Title: Rassf2 (Ras association domain-containing protein 2), Mus musculus

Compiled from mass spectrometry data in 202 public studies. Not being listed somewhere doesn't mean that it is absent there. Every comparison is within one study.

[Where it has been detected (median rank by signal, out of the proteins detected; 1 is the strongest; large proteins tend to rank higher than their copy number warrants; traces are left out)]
γδT17 cells; rank 290 of 6100 (1 study)
naive CD8+ T cells; rank 530 of 4700 (2 studies, 490 to 570)
Hoxb8-derived neutrophils; rank 510 of 3900 (1 study)
naive CD4+ T cells; rank 530 of 3500 (4 studies, 510 to 540)
lung neutrophils; rank 790 of 4000 (2 studies, 640 to 930)
bone marrow neutrophils; rank 810 of 4000 (3 studies, 680 to 1500)
spleen T cells; rank 790 of 3300 (1 study)
thymus; rank 1200 of 7800 (3 studies, 870 to 1600)
spinal cord macrophages; rank 1300 of 8400 (1 study)
activated CD4+ T cells; rank 970 of 4600 (2 studies, 930 to 1000)
cancer-associated fibroblasts; rank 1100 of 5500 (1 study)
spleen B cells; rank 1100 of 5900 (2 studies, 950 to 1300)
splenic CD4+ T cells; rank 620 of 1700 (1 study)
natural killer cells; rank 1000 of 4600 (2 studies, 900 to 1200)
CD4+ T cells; rank 1300 of 6600 (8 studies, middle half 740 to 1700)
cultured microglia; rank 1300 of 7000 (1 study)
activated B cells; rank 1500 of 7800 (2 studies, 1100 to 1800)
T cells; rank 1200 of 5100 (4 studies, 530 to 2400)
induced regulatory T cells; rank 1200 of 3800 (1 study)
blood basophils; rank 1200 of 3700 (1 study)
immortalized bone marrow-derived macrophages; rank 1500 of 5400 (2 studies, 1300 to 1600)
B cells; rank 1600 of 6000 (3 studies, 560 to 1800)
peritoneal mast cells; rank 1400 of 4700 (1 study)
marginal zone B cells; rank 1400 of 4900 (1 study)
splenic marginal zone B cells; rank 1400 of 4900 (1 study)
microglia; rank 1600 of 6100 (8 studies, middle half 1500 to 1800)
blood myeloid cells; rank 1600 of 6000 (1 study)
mast cells; rank 1700 of 6600 (1 study)
peritoneal macrophages; rank 1800 of 6800 (1 study)
bone marrow-derived macrophages; rank 1600 of 5600 (10 studies, middle half 1300 to 1900)
blood progenitor cells; rank 2000 of 8300 (1 study)
Hoxb8 progenitor cells; rank 1500 of 4800 (1 study)
Hoxb8-derived macrophages; rank 1600 of 5100 (2 studies, 1400 to 1800)
bone marrow; rank 1500 of 4400 (4 studies, 1100 to 3100)
CD8+ T cells; rank 1900 of 6600 (13 studies, middle half 1200 to 2600)
dorsal root ganglion macrophages; rank 1000 of 1900 (1 study)
type II pneumocytes; rank 970 of 1600 (1 study)
preosteoclasts; rank 1800 of 5600 (1 study)
hematopoietic progenitor cells; rank 2000 of 6600 (1 study)
spleen; rank 2000 of 6300 (12 studies, middle half 1400 to 2700)
hematopoietic stem cells; rank 1800 of 5100 (2 studies, 1000 to 2600)
lineage-negative bone marrow cells; rank 1600 of 4000 (1 study)
BMA3.1A7 cells; rank 2000 of 5500 (1 study)
bone marrow monocytes; rank 1700 of 4100 (1 study)
bone marrow-derived macrophages (Mus musculus with Mycobacterium avium); rank 1300 of 2100 (1 study)
activated splenocytes; rank 1900 of 5000 (1 study)
bone marrow-derived dendritic cells; rank 1500 of 3200 (1 study)
peritoneal exudate cells; rank 1900 of 4700 (1 study)
T-cell blasts; rank 1800 of 4100 (1 study)
splenic red pulp macrophages; rank 2300 of 6400 (1 study)
J774A.1 cells; rank 2200 of 5900 (1 study)
AML cells; rank 2100 of 5600 (1 study)
BV-2 cells; rank 2300 of 6200 (3 studies, 2000 to 3200)
synovial fluid; rank 1300 of 2000 (1 study)
immortalized macrophages; rank 2100 of 4900 (1 study)
ovary; rank 2700 of 7900 (1 study)
bone marrow pro/pre-B cells; rank 2000 of 4200 (1 study)
MutuDC cells; rank 2500 of 6400 (1 study)
cytotoxic T cells; rank 2600 of 6600 (5 studies, 2300 to 2600)
pre-B cells; rank 1800 of 3100 (1 study)
preMegE bone marrow progenitors; rank 2100 of 4200 (1 study)
subcutaneous white adipose tissue; rank 2800 of 6900 (2 studies, 2500 to 3100)
bone marrow inflammatory monocytes; rank 2800 of 6700 (1 study)
pelvis; rank 2700 of 6100 (1 study)
Th2 cells; rank 2900 of 7200 (2 studies, 2700 to 3200)
forearm bone; rank 2800 of 6400 (1 study)
RAW264.7 cells; rank 2500 of 5100 (4 studies, 1200 to 3600)
gonadal white adipocytes; rank 3100 of 7600 (1 study)
astrocytes; rank 2900 of 6800 (2 studies, 2600 to 3300)
embryo head; rank 3100 of 7400 (1 study)
lymph node T cells; rank 3100 of 7000 (1 study)
Ba/F3 cells; rank 2600 of 4900 (1 study)
lung tumor; rank 2800 of 5500 (1 study)
cortical thymic epithelial cells; rank 2000 of 2900 (1 study)
femur; rank 3000 of 6200 (1 study)
testis; rank 3300 of 7200 (5 studies, 2100 to 3700)
sciatic nerve; rank 3200 of 6700 (4 studies, 2500 to 3900)
epididymal white adipose tissue; rank 2700 of 4800 (3 studies, 2600 to 4900)
skin fibroblasts; rank 2900 of 5400 (1 study)
calvaria; rank 2700 of 4600 (1 study)
MIN6 cells; rank 3800 of 8300 (1 study)
cerebellum; rank 3300 of 6300 (2 studies, 3100 to 3500)
glomeruli; rank 4200 of 9700 (1 study)
visceral adipose tissue; rank 4000 of 8700 (1 study)
spinal cord stem cell cultures; rank 3100 of 4900 (1 study)
cortical neurons; rank 3800 of 6900 (3 studies, 3700 to 5500)
forebrain; rank 4200 of 7600 (1 study)
lung; rank 4000 of 6600 (11 studies, middle half 3200 to 4200)
striatum; rank 4400 of 7700 (2 studies, 3400 to 5300)
embryonic fibroblasts; rank 4200 of 6900 (3 studies, 4000 to 5400)
IMG microglial cells; rank 4400 of 7700 (2 studies, 4300 to 4500)
hippocampus; rank 4100 of 6600 (3 studies, 3500 to 4200)
spinal cord neural stem cells; rank 3700 of 5400 (1 study)
adipose tissue; rank 4100 of 6500 (1 study)
subcutaneous adipose tissue; rank 4700 of 8700 (1 study)
liver; rank 4600 of 8100 (2 studies, 3600 to 5500)
hippocampal neurons; rank 4700 of 8000 (1 study)
NIH-3T3 cells; rank 4300 of 6800 (1 study)
head; rank 4000 of 5800 (1 study)
kidney; rank 5500 of 11000 (1 study)
colon; rank 5100 of 8800 (3 studies, 4400 to 5200)
dorsal root ganglion; rank 5200 of 8800 (2 studies, 4900 to 5400)
colon epithelial cells; rank 4900 of 7700 (1 study)
brain; rank 5000 of 7800 (7 studies, 3500 to 5600)
thalamus; rank 5300 of 8800 (1 study)
B16-F10 cells; rank 4900 of 7400 (1 study)
primary neurons; rank 5500 of 9200 (1 study)
posterior presomitic mesoderm; rank 5100 of 7800 (1 study)
fibroblasts; rank 5200 of 7900 (1 study)
cerebral cortex; rank 5200 of 7800 (2 studies, 4600 to 5700)
lung fibroblasts; rank 5000 of 7100 (1 study)
somites; rank 5200 of 7800 (1 study)
brown adipose tissue; rank 5300 of 7900 (1 study)

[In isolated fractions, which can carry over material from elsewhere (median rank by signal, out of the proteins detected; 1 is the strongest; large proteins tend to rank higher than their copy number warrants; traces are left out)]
bone marrow, cytoplasm; rank 1400 of 7300 (1 study)
bone marrow neutrophils, neutrophil extracellular traps; rank 1200 of 4600 (1 study)

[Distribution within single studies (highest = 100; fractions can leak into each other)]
thymus 100, spleen 92, lung 15
cultured microglia 100, microglia 56, BV-2 cells 46
brain 100, kidney 45, liver 45
fractions of neural stem cells: cytosol 100, whole 61, nucleus 15

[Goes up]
primary B cells from mouse lymph nodes, activated in culture | rapamycin vs no rapamycin, both with anti-IgM + anti-CD40 + IL-4 | 1.8× (n=3)
corpus callosum of mice | lysolecithin lesion at 7 dpi vs no injection | 1.5× (n=4)
corpus callosum of mice | lysolecithin lesion at 14 dpi vs no injection | 1.7× (n=5)
mouse embryonic stem cell-derived gastruloids | 120 h vs 0 h | 2.8× (n=3)
neutrophils differentiated from mouse Hoxb8 cells for 4 days vs mouse Hoxb8 cell-derived progenitors, before differentiation | day 4 neutrophils vs day 0 progenitors, control cells | 4.3× (n=3)
Lin-negative leukemia stem cells sorted from spleens of leukemic mice | Slc6a6 (TauT) knockout vs wild type | 3.1× (n=5)
liver of mice | CDAHFD vs regular chow | 2.4× (n=6)
cytoplasmic fraction of livers from 3-month-old C57BL/6 mice | hepatocyte-specific Atg7 knockout vs control | 12×
quiescent primary lung fibroblasts from mice, grown to confluence in culture | 450 mOsm/l medium vs 350 mOsm/l control, both at 37 °C | 1.4× (n=2)
pancreas of mice | cerulein-induced acute pancreatitis vs sham | 2.7× (n=6)
right ventricle of mice | Pkp2 conditional knockout vs control | 1.4× (n=5)
back skin of adult mice | imiquimod with vehicle gel vs vehicle gel only | 1.7× (n=6)
spleen of C57BL/6J mice | 4 weeks vs 1 week of age | 3.1× (n=10)
testis of six-week-old male C57 mice | NHWD870 (4 mg/kg, 3 weeks) vs untreated | 1.4× (n=3)

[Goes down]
primary B cells from mouse lymph nodes, activated in culture | LPS + IL-4 stimulation vs naive | 2.2× (n=3)
primary B cells from mouse lymph nodes | activated vs naive | 2.3× (n=3)
CD19+ B cells sorted from lymph nodes of adult C57BL/6 mice | LPS and IL-4 (24 h) vs naive | 1.5× (n=3)
B cells purified from lymph nodes of adult C57BL/6 mice | anti-CD40 + IL-4 (40 h) vs naive | 2× (n=3)
B cells purified from lymph nodes of adult C57BL/6 mice | anti-IgM (40 h) vs naive | 2.2× (n=3)
B cells purified from lymph nodes of adult C57BL/6 mice | anti-IgM + anti-CD40 (40 h) vs naive | 3.2× (n=3)
B cells purified from lymph nodes of adult C57BL/6 mice | anti-IgM + anti-CD40 + IL-4 (40 h) vs naive | 3.2× (n=3)
B cells purified from lymph nodes of adult C57BL/6 mice | anti-IgM + IL-4 (40 h) vs naive | 3× (n=3)
membrane fraction of bone marrow cells from INR leukemic mice co-cultured with bone marrow endothelial cells | Compound 27 Elovl1 inhibitor (7 days) vs vehicle | 3.2× (n=3)
brain of C57BL/6J mice | 4 weeks vs 1 week of age | 2.1× (n=9)
primary CD4+ T cells from mice transduced with an empty vector | CD3/CD28 activation for 24 h vs non-stimulated, empty vector | 2.2× (n=4)
primary CD4+ T cells from mice transduced with an empty vector | CD3/CD28 activation for 48 h vs non-stimulated, empty vector | 3.5× (n=4)
CD8+ T cells from wild-type mice | CD3/CD28 stimulation for 48 h vs not stimulated, Foxk1 knockout | 4.1× (n=4)
mouse embryonic fibroblasts and early iPSC colonies during reprogramming with Yamanaka factors | CYLD-deficient vs wild-type, day 3 of reprogramming | 3× (n=3)
matrix vesicles isolated from extracellular matrix of MC3T3-E1 mouse osteoblast cultures | day 21 vs day 7 of osteogenic differentiation | 1.7× (n=3)
mouse embryonic fibroblast (MEF) cells | osmotic stress (sucrose 450 mosm/L, 24 h) vs control medium, both mock transfected | 2.1× (n=5)
CD11b-positive microglia isolated from cerebrum of mice | APP NL-G-F knock-in vs wild type, 12 months old | 1.7× (n=3)
naive CD4+ T cells purified from spleens of mice | 24 h activation with anti-CD3/CD28 vs resting, young mice | 2.7× (n=3)
back skin of adult mice | zileuton vs vehicle gel, both with imiquimod | 1.7× (n=6)
back skin of adult mice | cligosiban vs vehicle gel, both with imiquimod | 1.5× (n=6)
back skin of adult mice | anti-IL-17RA antibody vs vehicle gel, both with imiquimod | 1.5× (n=6)
flow-sorted splenic CD4+ T cells from Plasmodium chabaudi-infected mice at day 6 of infection | activated (CD11a-positive) vs control (CD11a-negative) CD4+ T cells, in wild-type mice | 1.9× (n=3)
flow-sorted splenic CD4+ T cells from Plasmodium chabaudi-infected mice at day 6 of infection | activated (CD11a-positive) vs control (CD11a-negative) CD4+ T cells, in P2rx7 knockout mice | 3.2× (n=3)
subcutaneous white adipose tissue of adult male C57BL/6 mice | high-fat diet in low responders vs control diet | 2.2× (n=5)

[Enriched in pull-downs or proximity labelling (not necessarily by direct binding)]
streptavidin pull-downs of biotinylated proteins from cortex of adult mice with astrocyte-specific AAV expression | astrocyte TurboID pull-down vs tdTomato control pull-down, both LPS-injected | quantified only in TurboID LPS (n=3)

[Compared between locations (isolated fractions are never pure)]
Mus musculus | kidney vs brain | 2.2× lower (n=2)
Mus musculus | liver vs brain | 2.3× lower (n=2)
mouse neural stem cells | nucleus vs whole cell input | 4× lower (n=4)
mouse neural stem cells | nucleus vs cytosol | 6.7× lower (n=4)
Mus musculus | preCFU-E vs preMegE, both wild type | 6.3× lower (n=3)
Mus musculus T-cell blasts | TIS vs parental cell lysate | 2.2× higher (n=3)
Mus musculus T-cell blasts | exosomes vs parental cell lysate | 4× lower (n=3)
Mus musculus T-cell blasts | exosomes vs parental cell lysate | 4× higher (n=3)

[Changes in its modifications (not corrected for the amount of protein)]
S145 phosphorylation (Q8BMS9): mouse Ba/F3 cells expressing FLT3-ITD with the insertion in the juxtamembrane domain | quizartinib (24 h) vs untreated | 2.5× higher (n=4)